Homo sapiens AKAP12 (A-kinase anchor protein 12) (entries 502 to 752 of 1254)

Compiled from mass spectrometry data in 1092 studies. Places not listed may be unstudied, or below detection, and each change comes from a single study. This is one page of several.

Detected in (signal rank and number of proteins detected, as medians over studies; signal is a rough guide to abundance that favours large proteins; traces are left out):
- Huh7 cells | no. 2500 of 7400 (9 studies, middle half 730 to 3800)
- placenta | no. 1300 of 2100 (2 studies, 980 to 1600)
- NCI-H1650 cells | no. 1700 of 3300 (1 study)
- iPSC-derived macrophages | no. 2800 of 9100 (1 study)
- low-grade serous ovarian cancer cells | no. 1700 of 3400 (1 study)
- Caco-2 cells (Homo sapiens with Severe acute respiratory syndrome coronavirus 2) | no. 2300 of 6300 (2 studies, 2200 to 2500)
- cervical squamous cell carcinoma cells | no. 2400 of 6300 (1 study)
- OV81.2 cells | no. 2500 of 7200 (1 study)
- mature monocyte-derived dendritic cells | no. 1900 of 3800 (1 study)
- pancreatic islets | no. 2100 of 4700 (3 studies, 710 to 3100)
- skeletal muscle | no. 1800 of 3700 (4 studies, 1400 to 2900)
- SK-MEL-2 cells | no. 2500 of 6600 (1 study)
- DU145 cells | no. 2400 of 6200 (2 studies, 2300 to 2500)
- 2-cell embryo | no. 2400 of 6100 (1 study)
- RKO cells | no. 2500 of 6500 (4 studies, 650 to 4000)
- MNT-1 cells | no. 2300 of 5800 (2 studies, 1500 to 3200)
- HMEC-1 cells | no. 1800 of 3300 (1 study)
- bile duct | no. 1600 of 2800 (2 studies, 520 to 2700)
- HK-2 cells | no. 2100 of 4600 (2 studies, 1100 to 3100)
- KGN cells | no. 2000 of 4100 (3 studies, 2000 to 2100)
- cardiac microtissue | no. 1800 of 3300 (1 study)
- Caco-2 cells | no. 2700 of 7100 (2 studies, 2300 to 3100)
- Calu-3 cells (Homo sapiens with Severe acute respiratory syndrome coronavirus 2) | no. 2800 of 7400 (3 studies, 260 to 2900)
- Calu-3 cells | no. 2800 of 7400 (2 studies, 2600 to 2900)
- trophectoderm stem cells | no. 1800 of 3000 (1 study)
- medulloblastoma tumor | no. 3000 of 8300 (1 study)
- peripheral blood mononuclear cells | no. 2600 of 6300 (1 study)
- SW620 cells | no. 2700 of 6800 (3 studies, 1600 to 2900)
- mammary epithelial and breast cancer cell lines | no. 2200 of 4300 (1 study)
- pancreatic duct-like organoids | no. 2400 of 5200 (2 studies, 2100 to 2700)
- OV231 cells | no. 2800 of 7200 (1 study)
- exocrine pancreas | no. 2800 of 6700 (1 study)
- Burkitt lymphoma tumor | no. 2400 of 4900 (1 study)
- Ewing sarcoma xenograft tumors (Homo sapiens with Mus musculus) | no. 2600 of 5600 (1 study)
- germinal vesicle oocytes | no. 2700 of 6000 (1 study)
- liver metastasis | no. 2900 of 7000 (1 study)
- VCaP cells | no. 2800 of 6300 (2 studies, 2200 to 3400)
- cartilage chondrocytes | no. 2000 of 3100 (1 study)
- articular chondrocytes | no. 3000 of 7200 (1 study)
- Huh1 cells | no. 2700 of 5900 (2 studies, 960 to 4500)
- glioblastoma stem cells | no. 2100 of 3400 (1 study)
- HepG2 cells | no. 3100 of 7200 (11 studies, middle half 2100 to 3900)
- C3A cells | no. 2200 of 3400 (1 study)
- HSMM-C3 cells | no. 2400 of 4100 (1 study)
- colorectal tumor | no. 2400 of 4000 (3 studies, 910 to 2600)
- carotid atherosclerotic plaque | no. 2500 of 4400 (1 study)
- JSQ-3 cells | no. 2200 of 3300 (1 study)
- skull bone marrow | no. 2500 of 4300 (1 study)
- tonsil | no. 2300 of 3600 (2 studies, 1400 to 3200)
- sperm | no. 3200 of 6800 (2 studies, 1600 to 4900)
- heart | no. 2600 of 4400 (3 studies, 1700 to 2900)
- H4 cells | no. 2900 of 5100 (1 study)
- MCF7 cells | no. 3700 of 8200 (4 studies, 2100 to 5200)
- SK-MEL-239 cells | no. 2900 of 4700 (1 study)
- HBEC3-KT cells | no. 2800 of 4600 (1 study)
- head and neck squamous cell carcinoma tumor | no. 4100 of 9200 (1 study)
- HMC3 cells | no. 3900 of 8100 (2 studies, 3300 to 4500)
- N/TERT keratinocytes | no. 3000 of 4700 (1 study)
- CD4+ T cells | no. 4000 of 7700 (1 study)
- EBC-1 cells | no. 3800 of 7100 (1 study)
- prostate cancer organoids | no. 4100 of 7100 (1 study)
- jejunal mucosa | no. 4200 of 6400 (1 study)
- VL-17A cells | no. 4100 of 6100 (1 study)
- DLD-1 cells | no. 5300 of 9300 (2 studies, 5200 to 5300)
- colon organoids | no. 4600 of 6800 (1 study)
- BT-20 cells | no. 5100 of 8100 (1 study)
- Jurkat cells | no. 4900 of 7200 (2 studies, 4700 to 5200)
- D283 Med cells | no. 5900 of 9600 (1 study)

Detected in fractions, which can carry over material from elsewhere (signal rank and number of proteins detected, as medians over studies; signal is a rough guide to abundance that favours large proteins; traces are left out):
- lung microvascular endothelial cells, culture medium | no. 4 of 300 (1 study)
- HCT116 cells, cytoplasm | no. 18 of 3000 (2 studies, 14 to 22)
- hippocampus, lysis buffer extract | no. 53 of 4300 (1 study)
- appendix, lysosome-enriched fraction | no. 57 of 2100 (1 study)
- retina, lysis buffer extract | no. 82 of 4400 (1 study)
- frontal cortex, sarkosyl-insoluble fraction | no. 35 of 720 (1 study)
- brain microvascular endothelial cells, culture medium | no. 56 of 1700 (1 study)
- hippocampus, RIPA buffer extract | no. 88 of 4200 (1 study)
- retina, RIPA buffer extract | no. 97 of 4600 (1 study)
- cerebral cortex, synaptoneurosomes | no. 120 of 5400 (1 study)
- endothelial cell-pericyte junctions, cell-cell junctions | no. 43 of 630 (1 study)
- HCT116 cells, membranes | no. 110 of 3100 (2 studies, 13 to 220)
- iPSC-derived astrocytes, extracellular vesicles | no. 130 of 3600 (1 study)
- aortic valve, extracellular vesicles | no. 69 of 900 (1 study)
- hippocampus, extracellular vesicles | no. 73 of 870 (1 study)
- PANC-1 cells, extracellular vesicles | no. 130 of 2500 (1 study)
- caudate nucleus, extracellular vesicles | no. 76 of 840 (1 study)
- iPSC-derived astrocytes, extracellular vesicles (Homo sapiens with JC polyomavirus) | no. 160 of 3600 (1 study)
- prefrontal cortex, extracellular vesicles | no. 79 of 820 (1 study)
- iPSC-derived astrocytes, culture medium | no. 180 of 3100 (1 study)
- glioblastoma cells, culture medium | no. 160 of 2400 (1 study)
- carotid atherosclerotic plaque, extracellular vesicles | no. 110 of 900 (1 study)
- spinal cord, synaptoneurosomes | no. 290 of 5500 (1 study)
- H1299 cells, extracellular vesicles | no. 100 of 640 (1 study)
- HCT116 cells, mitochondria | no. 180 of 1900 (2 studies, 170 to 180)
- LAPC-4 cells, extracellular vesicles | no. 320 of 5600 (1 study)
- RPE1 cells, DNA-protein cross-links | no. 210 of 2200 (1 study)
- brain, total lysate | no. 150 of 1100 (1 study)
- HCT116 cells, culture medium | no. 230 of 2400 (2 studies, 160 to 300)
- PANC-1 cells, culture medium | no. 220 of 2200 (2 studies, 200 to 240)
- PC-3 cells, extracellular vesicles | no. 150 of 1000 (1 study)
- brain, sarkosyl-insoluble fraction | no. 250 of 2500 (1 study)
- brain microvascular endothelial cells, extracellular vesicles (Homo sapiens with Escherichia coli) | no. 180 of 1200 (1 study)
- seminal plasma, extracellular vesicles | no. 240 of 2200 (1 study)
- podocytes, integrin adhesion complexes | no. 93 of 320 (1 study)
- adipocytes, mitochondria | no. 240 of 2000 (1 study)
- fibroblasts, cytosol | no. 420 of 6100 (1 study)
- white matter, extracellular vesicles | no. 320 of 3500 (1 study)
- kidney organoids, cell surface | no. 100 of 350 (1 study)
- pancreatic stellate cells, culture medium | no. 260 of 2100 (1 study)
- fibroblasts, cytosol (Homo sapiens with Murine respirovirus) | no. 430 of 5900 (1 study)
- HCT116 cells, nucleus | no. 350 of 3500 (3 studies, 180 to 1100)
- bone marrow mesenchymal stem cells, culture medium | no. 180 of 870 (1 study)
- HEK293 cells, soluble fraction | no. 410 of 4300 (1 study)
- IMR-5 cells, plasma membrane | no. 430 of 4500 (1 study)
- brain microvascular endothelial cells, extracellular vesicles | no. 250 of 1500 (1 study)
- brain white matter, myelin | no. 450 of 4600 (1 study)
- placental mesenchymal stromal cells, extracellular vesicles | no. 200 of 880 (1 study)
- HEK293T cells, extracellular vesicles | no. 430 of 3400 (2 studies, 160 to 690)
- fetal cortex cerebroids, cellular CHAPS-soluble fraction | no. 390 of 2700 (1 study)
- HCT116 cells, extracellular vesicles | no. 320 of 1800 (1 study)
- cerebral cortex, insoluble fraction | no. 260 of 1200 (1 study)
- HNSCC cell lines, culture medium | no. 430 of 3000 (1 study)
- bone marrow mesenchymal stromal cells, culture medium | no. 350 of 1900 (1 study)
- HUVEC, culture medium | no. 450 of 3100 (1 study)
- naive pluripotent stem cells, chromatin | no. 620 of 5600 (1 study)
- stem cells from human exfoliated deciduous teeth, culture medium | no. 390 of 2100 (1 study)
- frontal cortex, aggregate-depleted supernatant | no. 340 of 1500 (1 study)
- substantia nigra pars compacta, neuromelanin granules | no. 300 of 1200 (1 study)
- fetal cortex cerebroids, soluble ECM fraction | no. 500 of 2800 (1 study)
- aorta, anion exchange early peak | no. 340 of 1200 (1 study)
- OVCAR-8 cells, cell surface | no. 370 of 1300 (1 study)
- HEK293 cells, culture medium | no. 460 of 1900 (2 studies, 170 to 750)
- neuroblastoma xenograft, plasma membrane | no. 700 of 4400 (1 study)
- HEK293T cells, REEP5-positive ER membrane vesicles | no. 660 of 3700 (1 study)
- foreskin fibroblasts, cytoplasm | no. 850 of 5900 (1 study)
- BLaER1 cells, chromatin | no. 780 of 4800 (1 study)
- angular gyrus, Sarkosyl-soluble fraction | no. 730 of 4000 (1 study)
- engineered vascular tissue, soluble extract | no. 1100 of 8100 (1 study)
- HEK293T cells, microsomes | no. 990 of 6400 (1 study)
- umbilical vein endothelial cells, mitochondria (Homo sapiens with Acinetobacter baumannii) | no. 630 of 2600 (1 study)
- NBL-S cells, plasma membrane | no. 880 of 4800 (1 study)
- breast adipose tissue, extracellular vesicles | no. 610 of 2300 (1 study)
- Expi293F cells, extracellular vesicles | no. 700 of 2900 (1 study)
- Man-13 embryonic stem cells, culture medium | no. 670 of 2300 (1 study)
- cerebral cortex, microvessels | no. 1100 of 6100 (1 study)
- HEK293 cells, cytosol | no. 850 of 3500 (1 study)
- metastatic melanoma tissue, extracellular vesicles | no. 1200 of 6000 (1 study)
- SH-SY5Y cells, mitochondria | no. 880 of 3000 (1 study)
- pancreatic cancer cell lines, cell surface | no. 970 of 3600 (1 study)
- A549 cells, early endosomes (Homo sapiens with Influenza A virus) | no. 1500 of 7400 (1 study)
- SW480 cells, culture medium | no. 1200 of 5100 (1 study)
- HBEC34-KT cells, culture medium | no. 1300 of 5000 (1 study)
- BEAS-2B cells, cytoplasm | no. 1100 of 3800 (1 study)
- A549 cells, late endosomes (Homo sapiens with Influenza A virus) | no. 1600 of 7200 (1 study)
- angular gyrus, sarkosyl-insoluble fraction | no. 1600 of 7500 (1 study)
- NGP cells, plasma membrane | no. 1400 of 5500 (1 study)
- iPSC-derived cardiac fibroblast matrix, decellularized extracellular matrix | no. 1500 of 5700 (1 study)
- fibroblasts, organelles (Homo sapiens with Murine respirovirus) | no. 1800 of 6700 (1 study)
- fibroblasts, organelles | no. 1900 of 6700 (1 study)

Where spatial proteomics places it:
- cytosol | U2OS cells, Flp-In 293 cells, SGBS preadipocytes, iPSC-CMs, CFBE41o- cells, A549 cells
- cytoplasm | MRC-5 cells, fibroblasts, liver, HCT116 cells
- cytosol, including cytoskeleton | HCC827 cells, NCI-H322 cells, U251 cells

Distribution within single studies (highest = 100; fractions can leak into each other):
- thyroid cancer cells 100, central nervous system cancer cell lines 86, skin cancer cell lines 67, ovary cancer cell lines 60, down to stomach cancer cell lines 8
- HBMEC/ciB cells plasma membrane 100, HBMEC/ciB cells crude membranes 66, hCMEC/D3 cells plasma membrane 39, hCMEC/D3 cells crude membranes 28
- CAL-51 cells 100, HCC1143 cells 65, SUM149PT cells 63, MDA-MB-157 cells 47, down to T47D cells 15
- HCC1937 cells 100, BT-549 cells 85, MDA-MB-231 cells 85, HCC1599 cells 61, down to HCC2157 cells 32
- cortical neurons 100, neural progenitor cells 94, induced pluripotent stem cells 47
- induced pluripotent stem cells 100, RKO cells 25, HT-29 cells 11
- embryoid bodies 100, embryonic stem cells 73, foreskin fibroblasts 53
- SK-MEL-1 cells 100, A375 cells 60, SH-4 cells 49, SK-MEL-3 cells 27, down to RPMI-7951 cells 16
- RCH-ACV cells 100, Kasumi-2 cells 85, SUP-B15 cells 82, COG-LL-355h cells 76, down to HPB-ALL cells 6
- HFE cells 100, NUGC cells 9
- HUVEC 100, iPSC-derived endothelial cells 18, induced pluripotent stem cells 8
- fractions of trophectoderm stem cells: extracellular vesicles 100, whole 44
- HEK293T cells 100, SK-N-AS cells 79, CAL-33 cells 13, Jurkat cells 10
- white adipose tissue 100, adipocytes 89, stromal vascular fraction 15
- HCT116 cells 100, RPE1 cells 22, HEK293T cells 10, U2OS cells 7
- HLF cells 100, SNU-182 cells 77, HLE cells 75, PLC/PRF/5 cells 27, down to SNU-387 cells 1
- NCI-H2030 cells 100, SK-MEL-147 cells 35, LPS141 cells 18, BLM cells 10, down to NCI-H1975 cells 1
- PANC-1 cells 100, AsPC-1 cells 38, HPAC cells 26, SW1990 cells 16, down to MIA PaCa-2 cells 1
- GAMG cells 100, A549 cells 82, HEK293 cells 41, U2OS cells 20, down to Jurkat cells 1
- NCI-H23 cells culture medium 100, NCI-H1437 cells culture medium 6, NCI-H1975 cells culture medium 4
- NBL-S cells 100, NLF cells 91, SH-SY5Y cells 48
- astrocytes membranes 100, GIN28 cells membranes 23, GIN8 cells membranes 15, GIN31 cells membranes 8
- PANC-1 cells 100, PANC-1 and stellate cell co-culture 84, pancreatic stellate cells 4
- PANC-1 cells 100, PANC-1 and stellate cell co-culture 68, pancreatic stellate cells 17
- JHOC-5 cells 100, KURAMOCHI cells 66, ES-2 cells 33, NIH:OVCAR-3 cells 22, down to CaOV3 cells 2
- fractions of neural stem cells: cytosol 100, whole 90, nucleus 22
- fractions of aorta: anion exchange early peak 100, whole extract 8, anion exchange late peak 6

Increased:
- dBET6-resistant vs parental [human A1847 ovarian cancer cells]: 1.8× (n=4)
- thalidomide-degrader-resistant vs parental [human A1847 ovarian cancer cells]: 2× (n=4)
- CR-1-31-B (10 nM, 36 h) vs DMSO [human A375 melanoma cells]: 1.7× (n=4)
- dexamethasone (1 µM, 48 h) vs untreated [human A549 lung adenocarcinoma cells]: 3.9× (n=4)
- IFN-beta deltaS13 10x vs mock [human A549 lung epithelial cells carrying an ISG15-promoter Renilla reporter (AIR cells)]: 1.7× (n=3)
- PRDX6 knockdown vs control siRNA [human A549 lung carcinoma cells]: 1.9× (n=3)
- PRDX6 knockdown vs control siRNA, both with 4 Gy ionizing radiation [human A549 lung carcinoma cells]: 2× (n=3)
- doxycycline-induced EWSR1-FLI1 knockdown vs untreated [human A673 Ewing sarcoma cells with doxycycline-inducible EWSR1-FLI1 shRNA]: 1.9× (n=3)
- EBV infection (2 days) vs uninfected [primary B cells isolated from human peripheral blood and cultured]: 2.1× (n=3)
- EBV infection (4 days) vs uninfected [primary B cells isolated from human peripheral blood and cultured]: 3.5× (n=3)
- EBV infection (7 days) vs uninfected [primary B cells isolated from human peripheral blood and cultured]: 2.9× (n=3)
- 5 µM CdCl2 (24 h) vs untreated [human BEAS-2B bronchial epithelial cells]: 5.6× (n=6)
- 50 µM morphine (24 h) vs untreated [extracellular vesicles released by primary human brain microvascular endothelial cells grown in culture]: 2.3× (n=3)
- SARS-CoV infection vs mock, both vehicle-treated [primary normal human bronchial epithelial cells (NHBE) grown in culture]: 1.7× (n=6)
- SARS-CoV-2 infection vs mock, both vehicle-treated [primary normal human bronchial epithelial cells (NHBE) grown in culture]: 3.3× (n=6)
- 3D culture vs 2D culture [human C3A hepatocellular carcinoma cells]: 3.5× (n=3)
- ancestral SARS-CoV-2 (7 days) vs UV-inactivated ancestral virus [human Calu-3 lung adenocarcinoma cells]: 1.7× (n=3)
- ancestral SARS-CoV-2 (7 days) vs not infected [human Calu-3 lung adenocarcinoma cells]: 1.6× (n=3)
- alpha variant SARS-CoV-2 (7 days) vs not infected [human Calu-3 lung adenocarcinoma cells]: 2.1× (n=3)
- STBD1 siRNA knockdown vs control siRNA [human clear cell renal cell carcinoma (ccRCC) cell line cells]: 1.6× (n=3)
- subarachnoid hemorrhage vs control [cerebrospinal fluid from human patients]: 1.6× (n=4)
- colorectal cancer vs adenoma [colorectal carcinoma tissue vs colorectal adenoma tissue]: 1.8× (n=30)
- rosiglitazone vs solvent control [adipocytes differentiated in culture from stromal vascular fraction cells of human subcutaneous adipose tissue]: 1.6× (n=7)
- embryoid bodies vs iPSCs [embryoid bodies differentiated from human hi12 iPSCs vs human hi12 induced pluripotent stem cells]: 1.3× (n=3)
- embryoid body differentiation vs undifferentiated stem cells [embryoid bodies differentiated from human H9 embryonic stem cells vs human H9 embryonic stem cells]: 1.4× (n=3)
- 5 µM DDI199 (48 h) vs untreated [patient-derived GNS166 glioma stem cells]: 7.4× (n=3)
- 5 µM FRB44 vs untreated [patient-derived GNS166 glioma stem cells cultured as adherent neural stem cell cultures]: 2.2× (n=4)
- 5 µM FRB56 vs untreated [patient-derived GNS166 glioma stem cells cultured as adherent neural stem cell cultures]: 1.8× (n=4)
- YRDC knockdown vs control knockdown, both in high threonine medium [human GSC456 glioblastoma stem cells]: 1.7× (n=4)
- NAA38 knockout vs wild type [human HAP1 cells]: 2.2× (n=4)
- gefitinib-resistant HCC827/GR vs parental HCC827 [human HCC827 lung adenocarcinoma cells]: quantified only in GR resistant (n=3)
- TGFB1 (10 ng/mL, 48 h) vs untreated [human HCCLM3 hepatocellular carcinoma cells]: 2.2× (n=3)
- miR-195-5p mimic vs negative control mimic [human HCT116 colorectal cancer cells]: 3.3× (n=3)
- miR-497-5p mimic vs negative control mimic [human HCT116 colorectal cancer cells]: 3.9× (n=3)
- ATP5F1B knockout vs wild type [human HEK293 cells]: 1.7× (n=3)
- SDHA knockout vs control [human HEK293 cells]: 1.7× (n=3)
- 14 days on 2D polystyrene vs day 0 [CD34-positive hematopoietic stem cells from mobilized peripheral blood of healthy donors, expanded in vitro]: 4× (n=4)
- 14 days on 3D PDMS scaffolds vs day 0 [CD34-positive hematopoietic stem cells from mobilized peripheral blood of healthy donors, expanded in vitro]: 2.9× (n=4)
- PNPLA3-I148M vs wild-type PNPLA3 [human Hep3B hepatoma cells with endogenous PNPLA3 (HiBiT-tagged)]: 1.4× (n=8)
- 10 µM tebufenpyrad vs DMSO, 24 h [differentiated human HepaRG liver cells]: 1.8× (n=3)
- HNF4A DNA-binding domain deletion vs wild type, at day 9 [hepatic progenitor cells (day 9 of differentiation) derived from human embryonic stem cells]: 2.3× (n=4)
- HNF4A SUMO consensus motif mutant (K365R, D367A) vs wild type, at day 9 [hepatic progenitor cells (day 9 of differentiation) derived from human embryonic stem cells]: 2.1× (n=4)
- serum-free substitute vs fetal bovine serum at seeding, 1 week culture [3D spheroids of primary human hepatocytes]: 18× (n=4)
- serum-free substitute vs fetal bovine serum at seeding, 2 weeks culture [3D spheroids of primary human hepatocytes]: quantified only in Serum-free week 2 (n=4)
- PRMT6 knockout vs none, both in JMJD5 knockout cells [human HepG2 cells]: 2.1× (n=3)
- oleic and palmitic acid (7 days) vs no fatty acids [3D spheroids of human HepG2/C3A hepatocyte cells grown in rotary bioreactors for 21 days]: 2.5× (n=3)
- narciclasine (24 h) vs DMSO [human HMC3 microglial cells]: 2.1× (n=3)
- CD44 siRNA knockdown vs control [human Hs578T breast cancer cells]: 1.3× (n=3)
- miR-940 overexpression vs control pre-miR transfection [human HT-1080 fibrosarcoma cells]: 1.8× (n=4)
- PHD2 and GSTP1 double knockout vs control [human HT29 colorectal cancer cells]: 1.6× (n=3)
- 10 h (G2) vs 0 h after release from palbociclib arrest [human hTERT-RPE-1 cells synchronised with palbociclib]: 1.4× (n=2)
- 15 h (M/early G1) vs 0 h after release from palbociclib arrest [human hTERT-RPE-1 cells synchronised with palbociclib]: 1.3× (n=2)
- induced hepatocytes vs iPSCs, both control [induced hepatocytes differentiated from human iPSCs in culture vs human induced pluripotent stem cells]: 1.8× (n=5)
- day 40 neurons vs undifferentiated iPSCs [human iPSC-derived NGN2-induced glial-free excitatory neurons (igNeurons) differentiated from iPSCs]: 2.2× (n=3)
- iPSC 201B7 vs parental dermal fibroblasts [human induced pluripotent stem cells 201B7 vs human dermal fibroblasts HDF1388 in culture]: quantified only in iPSC (n=3)
- day 60 vs day 5 of maturation, wild type [human iPSC-derived cardiomyocytes]: 1.7× (n=3)
- day 60 vs day 5 of maturation, cTnC D65A mutant [human iPSC-derived cardiomyocytes]: 1.7× (n=3)
- iPSC-derived endothelial cells (day 21) vs undifferentiated iPSCs [human iPSC-derived endothelial cells vs human induced pluripotent stem cells]: 1.9× (n=3)
- day 28 of neuronal differentiation vs undifferentiated iPSCs [human KOLF2.1J iPSCs differentiated into neurons in culture]: 1.6× (n=5)
- day 3 vs day 0 of doxycycline-induced NGN3 differentiation [human NGN3-inducible iPSC-derived neurons (NGN3m line) differentiated in culture]: 2× (n=3)
- day 5 vs day 0 of doxycycline-induced NGN3 differentiation [human NGN3-inducible iPSC-derived neurons (NGN3m line) differentiated in culture]: 1.6× (n=3)
- erdafitinib-resistant vs parental [human JMSU1 bladder cancer cells]: 3.2× (n=3)